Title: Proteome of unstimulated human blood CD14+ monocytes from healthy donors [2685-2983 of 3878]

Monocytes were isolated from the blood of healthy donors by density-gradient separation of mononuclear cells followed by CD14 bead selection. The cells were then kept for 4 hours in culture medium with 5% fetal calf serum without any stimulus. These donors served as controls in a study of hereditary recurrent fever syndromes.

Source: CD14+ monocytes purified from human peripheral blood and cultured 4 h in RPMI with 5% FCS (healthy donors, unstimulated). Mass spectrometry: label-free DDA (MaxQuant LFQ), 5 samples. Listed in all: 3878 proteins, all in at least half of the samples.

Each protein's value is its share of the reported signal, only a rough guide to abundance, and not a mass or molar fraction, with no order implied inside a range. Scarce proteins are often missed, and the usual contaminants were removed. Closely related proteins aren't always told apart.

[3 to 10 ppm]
AAAS (Aladin); AASDHPPT (L-aminoadipate-semialdehyde dehydrogenase-phosphopantetheinyl transferase); ABCD1 (ATP-binding cassette sub-family D member 1); ABHD12 (Lysophosphatidylserine lipase ABHD12); ACADS (Short-chain specific acyl-CoA dehydrogenase, mitochondrial); ACOT13 (Acyl-coenzyme A thioesterase 13); ACOX1 (Peroxisomal acyl-coenzyme A oxidase 1); ACSL3 (Fatty acid CoA ligase Acsl3); ACTR5 (Actin-related protein 5); ADAP1 (Arf-GAP with dual PH domain-containing protein 1); ADGRE2 (Adhesion G protein-coupled receptor E2); ADI1 (Acireductone dioxygenase); ADNP (Activity-dependent neuroprotector homeobox protein); ADPRH (ADP-ribosylhydrolase ARH1); AKAP8L (A-kinase anchor protein 8-like); ANO6 (Anoctamin-6); AP1G1 (AP-1 complex subunit gamma-1); AP1M1 (AP-1 complex subunit mu-1); AP3B1 (AP-3 complex subunit beta-1); APOC2 (Apolipoprotein C-II); ARAF (Serine/threonine-protein kinase A-Raf); ARFGEF1 (Brefeldin A-inhibited guanine nucleotide-exchange protein 1); ARGLU1 (Arginine and glutamate-rich protein 1).
ARHGAP26 (Rho GTPase-activating protein 26); ARHGEF7 (Rho guanine nucleotide exchange factor 7); ARID3A (AT-rich interactive domain-containing protein 3A); ARMC1 (Armadillo repeat-containing protein 1); ARMC8 (Armadillo repeat-containing protein 8); ARPIN (Arpin); ATAD2B (ATPase family AAA domain-containing protein 2B); BCKDK (Branched-chain alpha-ketoacid dehydrogenase kinase); BCL7C (B-cell CLL/lymphoma 7 protein family member C); BDH1 (D-beta-hydroxybutyrate dehydrogenase, mitochondrial); BECN1 (Beclin-1); BIRC6 (Dual E2 ubiquitin-conjugating enzyme/E3 ubiquitin-protein ligase BIRC6); BLOC1S4 (Biogenesis of lysosome-related organelles complex 1 subunit 4); BOP1 (Ribosome biogenesis protein BOP1); BORCS5 (BLOC-1-related complex subunit 5); BUD31 (Protein BUD31 homolog); C19orf53 (Leydig cell tumor 10 kDa protein homolog); C1orf162 (Transmembrane protein C1orf162); CARD8 (Caspase recruitment domain-containing protein 8); CASP10 (Caspase-10); CASP4 (Caspase-4); CCDC43 (Coiled-coil domain-containing protein 43); CD46 (Membrane cofactor protein).
CDC42EP3 (Cdc42 effector protein 3); CDKN1B (Cyclin-dependent kinase inhibitor 1B); CDKN2AIPNL (CDKN2AIP N-terminal-like protein); CENPB (Major centromere autoantigen B); CIAO2A (Cytosolic iron-sulfur assembly component 2A); CIAPIN1 (Anamorsin); CISD2 (CDGSH iron-sulfur domain-containing protein 2); CLIC2 (Chloride intracellular channel protein 2); CLPB (Mitochondrial disaggregase); CLTCL1 (Clathrin heavy chain 2); CNPY4 (Protein canopy homolog 4); COA3 (Cytochrome c oxidase assembly factor 3 homolog, mitochondrial); COA4 (Cytochrome c oxidase assembly factor 4 homolog, mitochondrial); COL6A1 (Collagen alpha-1(VI) chain); COMMD3 (COMM domain-containing protein 3); COMMD5 (COMM domain-containing protein 5); COPS7A (COP9 signalosome complex subunit 7a); COPS7B (COP9 signalosome complex subunit 7b); COQ8A (Atypical kinase COQ8A, mitochondrial); CPNE8 (Copine-8); CREBBP (CREB-binding protein); CRK (Adapter molecule crk); CSTF1 (Cleavage stimulation factor subunit 1).
CTBP2 (C-terminal-binding protein 2); CTBS (Di-N-acetylchitobiase); CUL4A (Cullin-4A); CUL5 (Cullin-5); CYTH1 (Cytohesin-1); DARS2 (Aspartate--tRNA ligase, mitochondrial); DDX50 (ATP-dependent RNA helicase DDX50); DENND4B (DENN domain-containing protein 4B); DERPC (Decreased expression in renal and prostate cancer protein); DGKA (Diacylglycerol kinase alpha); DICER1 (Endoribonuclease Dicer); DIS3 (Exosome complex exonuclease RRP44); DMAP1 (DNA methyltransferase 1-associated protein 1); DMXL2 (DmX-like protein 2); DNAJC1 (DnaJ homolog subfamily C member 1); DNAJC17 (DnaJ homolog subfamily C member 17); DNAJC19 (Mitochondrial import inner membrane translocase subunit TIM14); DNPH1 (5-hydroxymethyl-dUMP N-hydrolase); DRG1 (Developmentally-regulated GTP-binding protein 1); DST (Dystonin); EIF2B5 (Translation initiation factor eIF2B subunit epsilon); ELOA (Elongin-A); EMC7 (Endoplasmic reticulum membrane protein complex subunit 7).
EMILIN2 (EMILIN-2); EML3 (Echinoderm microtubule-associated protein-like 3); EPB41L2 (Band 4.1-like protein 2); ERC1 (ELKS/Rab6-interacting/CAST family member 1); FAHD2A/FAHD2B (Oxaloacetate tautomerase FAHD2A, mitochondrial); FAM136A (Protein FAM136A); FDX1 (Adrenodoxin, mitochondrial); FIS1 (Mitochondrial fission 1 protein); FOSB (Protein FosB); FRG1 (Protein FRG1); FTSJ3 (pre-rRNA 2'-O-ribose RNA methyltransferase FTSJ3); FXR2 (RNA-binding protein FXR2); GADD45GIP1 (Large ribosomal subunit protein mL64); GALM (Galactose mutarotase); GAR1 (H/ACA ribonucleoprotein complex subunit 1); GCHFR (GTP cyclohydrolase 1 feedback regulatory protein); GCSH (Glycine cleavage system H protein, mitochondrial); GEMIN5 (Gem-associated protein 5); GMDS (GDP-mannose 4,6 dehydratase); GOLGA5 (Golgin subfamily A member 5); GOLPH3 (Golgi phosphoprotein 3); GRAMD4 (GRAM domain-containing protein 4); GSK3A (Glycogen synthase kinase-3 alpha).
GTF2E2 (Transcription initiation factor IIE subunit beta); GTPBP4 (GTP-binding protein 4); H1-1 (Histone H1.1); HEATR5B (HEAT repeat-containing protein 5B); HSBP1 (Heat shock factor-binding protein 1); HTT (Huntingtin); IFIT1 (Antiviral innate immune response effector IFIT1); IGHG1 (Immunoglobulin heavy constant gamma 1); IL1RN (Interleukin-1 receptor antagonist protein); ING1 (Inhibitor of growth protein 1); INTS14 (Integrator complex subunit 14); IRAK4 (Interleukin-1 receptor-associated kinase 4); IRF9 (Interferon regulatory factor 9); ISCA2 (Iron-sulfur cluster assembly 2 homolog, mitochondrial); ISOC2 (Isochorismatase domain-containing protein 2); ITCH (E3 ubiquitin-protein ligase Itchy homolog); IVD (Isovaleryl-CoA dehydrogenase, mitochondrial); KIAA0930 (Uncharacterized protein KIAA0930); KIF2A (Kinesin-like protein KIF2A); KLC4 (Kinesin light chain 4); KLF13 (Krueppel-like factor 13); KPNA3 (Importin subunit alpha-4); KPNA6 (Importin subunit alpha-7).
LAGE3 (EKC/KEOPS complex subunit LAGE3); LEO1 (RNA polymerase-associated protein LEO1); LRBA (Lipopolysaccharide-responsive and beige-like anchor protein); LRCH3 (DISP complex protein LRCH3); LRRC40 (Leucine-rich repeat-containing protein 40); LRRK2 (Leucine-rich repeat serine/threonine-protein kinase 2); LTBP1 (Latent-transforming growth factor beta-binding protein 1); LUC7L (Putative RNA-binding protein Luc7-like 1); LZTFL1 (Leucine zipper transcription factor-like protein 1); MAP3K3 (Mitogen-activated protein kinase kinase kinase 3); MAP3K7 (Mitogen-activated protein kinase kinase kinase 7); MAP4K1 (Mitogen-activated protein kinase kinase kinase kinase 1); MAPK7 (Mitogen-activated protein kinase 7); MAST3 (Microtubule-associated serine/threonine-protein kinase 3); MCL1 (Induced myeloid leukemia cell differentiation protein Mcl-1); MCM2 (DNA replication licensing factor MCM2); METTL26 (Methyltransferase-like 26); METTL3 (N(6)-adenosine-methyltransferase catalytic subunit METTL3); MORF4L1 (Mortality factor 4-like protein 1); MPLKIP (M-phase-specific PLK1-interacting protein); MRI1 (Methylthioribose-1-phosphate isomerase); MRPL1 (Large ribosomal subunit protein uL1m); MRPL15 (Large ribosomal subunit protein uL15m).
MRPL23 (Large ribosomal subunit protein uL23m); MRPL30 (Large ribosomal subunit protein uL30m); MRPL38 (Large ribosomal subunit protein mL38); MRPL4 (Large ribosomal subunit protein uL4m); MRPL47 (Large ribosomal subunit protein uL29m); MRPL50 (Large ribosomal subunit protein mL50); MRPL53 (Large ribosomal subunit protein mL53); MRPL54 (Large ribosomal subunit protein mL54); MRPS18B (Small ribosomal subunit protein mS40); MRPS9 (Small ribosomal subunit protein uS9m); MTARC1 (Mitochondrial amidoxime-reducing component 1); MTFR1L (Mitochondrial fission regulator 1-like); MTMR6 (Phosphatidylinositol-3,5-bisphosphate 3-phosphatase MTMR6); MTOR (Serine/threonine-protein kinase mTOR); NAAA (N-acylethanolamine-hydrolyzing acid amidase); NCK1 (SH2/SH3 adapter protein NCK1); NCOR2 (Nuclear receptor corepressor 2); NDUFA8 (NADH dehydrogenase [ubiquinone] 1 alpha subcomplex subunit 8); NDUFB11 (NADH dehydrogenase [ubiquinone] 1 beta subcomplex subunit 11, mitochondrial); NDUFB3 (NADH dehydrogenase [ubiquinone] 1 beta subcomplex subunit 3); NEDD8-MDP1 (Magnesium-dependent phosphatase 1); NHLRC2 (NHL repeat-containing protein 2); NOP16 (Nucleolar protein 16).
NRAS (GTPase NRas); NRBP1 (Nuclear receptor-binding protein); NRDC (Nardilysin); NT5C (5'(3')-deoxyribonucleotidase, cytosolic type); NTMT1 (N-terminal Xaa-Pro-Lys N-methyltransferase 1); NUDT9 (ADP-ribose pyrophosphatase, mitochondrial); NUP43 (Nucleoporin Nup43); OAS2 (2'-5'-oligoadenylate synthase 2); OGA (Protein O-GlcNAcase); OS9 (Protein OS-9); OTUD6B (Deubiquitinase OTUD6B); OTULINL (Inactive ubiquitin thioesterase OTULINL); PATL1 (Protein PAT1 homolog 1); PCBD1 (Pterin-4-alpha-carbinolamine dehydratase); PCCA (Propionyl-CoA carboxylase alpha chain, mitochondrial); PCCB (Propionyl-CoA carboxylase beta chain, mitochondrial); PCF11 (Pre-mRNA cleavage complex 2 protein Pcf11); PCYT2 (Ethanolamine-phosphate cytidylyltransferase); PDHX (Pyruvate dehydrogenase protein X component, mitochondrial); PFDN5 (Prefoldin subunit 5); PIH1D1 (PIH1 domain-containing protein 1); PIP4P1 (Type 1 phosphatidylinositol 4,5-bisphosphate 4-phosphatase); PLCB3 (1-phosphatidylinositol 4,5-bisphosphate phosphodiesterase beta-3).
PLOD1 (Procollagen-lysine,2-oxoglutarate 5-dioxygenase 1); POLD2 (DNA polymerase delta subunit 2); POLD4 (DNA polymerase delta subunit 4); PPFIA1 (Liprin-alpha-1); PPIG (Peptidyl-prolyl cis-trans isomerase G); PPP6R3 (Serine/threonine-protein phosphatase 6 regulatory subunit 3); PREB (Guanine nucleotide-exchange factor SEC12); PRKAR2B (cAMP-dependent protein kinase type II-beta regulatory subunit); PSD4 (PH and SEC7 domain-containing protein 4); PSMB9 (Proteasome subunit beta type-9); PTER (N-acetyltaurine hydrolase); PTGES2 (Prostaglandin E synthase 2); PTPN7 (Tyrosine-protein phosphatase non-receptor type 7); QRICH1 (Transcriptional regulator QRICH1); RAB18 (Ras-related protein Rab-18); RALGAPA2 (Ral GTPase-activating protein subunit alpha-2); RBCK1 (RanBP-type and C3HC4-type zinc finger-containing protein 1); RBM27 (RNA-binding protein 27); RDH11 (Retinol dehydrogenase 11); RENBP (N-acylglucosamine 2-epimerase); RFC1 (Replication factor C subunit 1); RFC2 (Replication factor C subunit 2); RFC4 (Replication factor C subunit 4).
RGCC (Regulator of cell cycle RGCC); RGS18 (Regulator of G-protein signaling 18); RGS3 (Regulator of G-protein signaling 3); RHEB (GTP-binding protein Rheb); RIPK1 (Receptor-interacting serine/threonine-protein kinase 1); RNF114 (E3 ubiquitin-protein ligase RNF114); RNF126 (E3 ubiquitin-protein ligase RNF126); RNF7 (RING-box protein 2); RPRD1A (Regulation of nuclear pre-mRNA domain-containing protein 1A); RRP1B (Ribosomal RNA processing protein 1 homolog B); SAP130 (Histone deacetylase complex subunit SAP130); SCAF1 (Splicing factor, arginine/serine-rich 19); SCLY (Selenocysteine lyase); SCYL1 (N-terminal kinase-like protein); SELENOO (Protein adenylyltransferase SelO, mitochondrial); SEPHS2 (Selenide, water dikinase 2); SGPL1 (Sphingosine-1-phosphate lyase 1); SHMT1 (Serine hydroxymethyltransferase, cytosolic); SIGIRR (Single Ig IL-1-related receptor); SIGLEC5 (Sialic acid-binding Ig-like lectin 5); SIRT2 (NAD-dependent protein deacetylase sirtuin-2); SKIC8 (Superkiller complex protein 8); SLC25A12 (Electrogenic aspartate/glutamate antiporter SLC25A12, mitochondrial).
SLC27A4 (Long-chain fatty acid transport protein 4); SMN1 (Survival motor neuron protein); SNRNP40 (U5 small nuclear ribonucleoprotein 40 kDa protein); SOAT1 (Sterol O-acyltransferase 1); SSU72 (RNA polymerase II subunit A C-terminal domain phosphatase SSU72); STAG2 (Cohesin subunit SA-2); STAMBP (STAM-binding protein); STAU1 (Double-stranded RNA-binding protein Staufen homolog 1); STX18 (Syntaxin-18); SVIL (Supervillin); SYTL1 (Synaptotagmin-like protein 1); TAF10 (Transcription initiation factor TFIID subunit 10); TAF9 (Transcription initiation factor TFIID subunit 9); TBCC (Tubulin-specific chaperone C); TCEAL3/TCEAL6/TCEAL5 (Transcription elongation factor A protein-like 3); TEP1 (Telomerase protein component 1); TERF2 (Telomeric repeat-binding factor 2); TESC (Calcineurin B homologous protein 3); THOC2 (THO complex subunit 2); TIA1 (Cytotoxic granule associated RNA binding protein TIA1); TIMM8A (Mitochondrial import inner membrane translocase subunit Tim8 A); TLE3 (Transducin-like enhancer protein 3); TMEM30A (Cell cycle control protein 50A).
TMX4 (Thioredoxin-related transmembrane protein 4); TOMM20 (Mitochondrial import receptor subunit TOM20 homolog); TRIP4 (Activating signal cointegrator 1); TRMT61A (tRNA (adenine(58)-N(1))-methyltransferase catalytic subunit TRMT61A); U2AF1L4 (Splicing factor U2AF 26 kDa subunit); UBE2L6 (Ubiquitin/ISG15-conjugating enzyme E2 L6); UMPS (Uridine 5'-monophosphate synthase); UPF2 (Regulator of nonsense transcripts 2); USP4 (Ubiquitin carboxyl-terminal hydrolase 4); VDAC3 (Non-selective voltage-gated ion channel VDAC3); VPS16 (Vacuolar protein sorting-associated protein 16 homolog); VPS37B (Vacuolar protein sorting-associated protein 37B); VPS41 (Vacuolar protein sorting-associated protein 41 homolog); VPS8 (Vacuolar protein sorting-associated protein 8 homolog); VTI1A (Vesicle transport through interaction with t-SNAREs homolog 1A); WDR33 (pre-mRNA 3' end processing protein WDR33); WDR91 (WD repeat-containing protein 91); XRN1 (5'-3' exoribonuclease 1); YIPF3 (Protein YIPF3); YTHDC1 (YTH domain-containing protein 1); ZFYVE16 (Zinc finger FYVE domain-containing protein 16); ZNRF2 (E3 ubiquitin-protein ligase ZNRF2); ZZEF1 (Zinc finger ZZ-type and EF-hand domain-containing protein 1).